# Culture supernatant proteins of human kidney PDGFRβ+ mesenchymal cells after 24 h TGF-β1 versus untreated

Human kidney PDGFRβ+ mesenchymal cells, the precursors of matrix-producing myofibroblasts in renal fibrosis, were cultured in serum-free medium with ascorbate and macromolecular crowders. One set received 10 ng/ml TGF-β1, the main profibrotic cytokine, and the other did not. Proteins secreted into the medium over 24 h were precipitated from the supernatant and compared.

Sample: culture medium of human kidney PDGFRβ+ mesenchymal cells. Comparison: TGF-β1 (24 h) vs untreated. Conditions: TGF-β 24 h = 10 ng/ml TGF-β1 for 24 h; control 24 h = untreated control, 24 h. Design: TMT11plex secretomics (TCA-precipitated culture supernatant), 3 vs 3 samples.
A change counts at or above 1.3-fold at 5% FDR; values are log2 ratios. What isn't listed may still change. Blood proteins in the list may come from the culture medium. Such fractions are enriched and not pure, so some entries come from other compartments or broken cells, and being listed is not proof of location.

Of 2648 proteins tested, 31 were higher and 4 lower in “TGF-β 24 h” than in “control 24 h”.

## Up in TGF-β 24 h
- SFRP2 [Q96HF1] [+2.0, 3/3 agree]
- TGFBI [Q15582] [+1.8, 3/3 agree]
- IGFBP3 [P17936] [+1.7, 3/3 agree]
- IL11 [P20809] [+1.7, 3/3 agree]
- SERPINE1 [P05121] [+1.7, 3/3 agree]
- GDF6 [Q6KF10] [+1.3, 3/3 agree]
- LTBP2 [Q14767] [+1.3, 3/3 agree]
- MMP14 [P50281] [+1.2, 3/3 agree]
- OLFML2B [Q68BL8] [+1.1, 3/3 agree]
- GALNT16 [Q8N428] [+1.1, 3/3 agree]
- CALU [O43852] [+1.1, 3/3 agree]
- POSTN [Q15063] [+1.0, 3/3 agree]
- PSMB2 [P49721] [+0.9, 3/3 agree]
- GREM1 [O60565] [+0.9, 3/3 agree]
- BGN [P21810] [+0.9, 3/3 agree]
- SDF4 [Q9BRK5] [+0.9, 3/3 agree]
- CALM1 [P0DP23] [+0.8, 3/3 agree]
- GOLM1 [Q8NBJ4] [+0.8, 3/3 agree]
- INHBA [P08476] [+0.8, 3/3 agree]
- LFNG [Q8NES3] [+0.7, 3/3 agree]
- SERPINE2 [P07093] [+0.7, 3/3 agree]
- NRP2 [O60462] [+0.7, 3/3 agree]
- DKK3 [Q9UBP4] [+0.7, 3/3 agree]
- NUCB1 [Q02818] [+0.7, 3/3 agree]
- MMP11 [P24347] [+0.6, 3/3 agree]
- AMIGO2 [Q86SJ2] [+0.6, 3/3 agree]
- HTRA1 [Q92743] [+0.6, 3/3 agree]
- MOXD1 [Q6UVY6] [+0.6, 3/3 agree]
- MMP2 [P08253] [+0.6, 3/3 agree]
- LTBP4 [Q8N2S1] [+0.6, 3/3 agree]
- SLC34A3 [Q8N130] [+0.6, 3/3 agree]

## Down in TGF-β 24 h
- PTX3 [P26022] [-0.7, 3/3 agree]
- OAF [Q86UD1] [-0.7, 3/3 agree]
- TAGLN2 [P37802] [-0.6, 3/3 agree]
- CLU [P10909] [-0.6, 3/3 agree]

Classic TGF-β/SMAD target genes lead the increases, including SERPINE1 (PAI-1), TGFBI, IGFBP3, IL11, LTBP2, POSTN and the BMP antagonist GREM1. Pentraxin PTX3 and clusterin are among the few secreted proteins that fall.